Title: CG3621, Complex I-B14.5a in Drosophila melanogaster

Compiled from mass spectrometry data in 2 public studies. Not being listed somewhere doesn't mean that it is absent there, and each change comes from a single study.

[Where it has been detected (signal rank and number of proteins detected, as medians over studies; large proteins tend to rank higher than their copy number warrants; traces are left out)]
- whole body | no. 440 of 3100 (1 study)
- female reproductive tract | no. 490 of 1700 (1 study)
- male accessory gland | no. 490 of 1500 (1 study)